== ATP synthase subunit alpha (ATP5A1) in Bos taurus [F1MLB8] ==

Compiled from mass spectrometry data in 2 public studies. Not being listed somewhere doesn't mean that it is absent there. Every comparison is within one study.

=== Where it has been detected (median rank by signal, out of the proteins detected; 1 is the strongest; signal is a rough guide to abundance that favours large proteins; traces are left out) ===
* anterior pituitary [no. 1200 of 3800 (1 study)]

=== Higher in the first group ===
* TNFα/IL-6/sIL-6R cytokines vs untreated, in culture medium of knee articular cartilage explants from 1-2-week-old calves: 5.1× (n=3)
* injury plus cytokines vs untreated, in culture medium of knee articular cartilage explants from 1-2-week-old calves: 10× (n=3)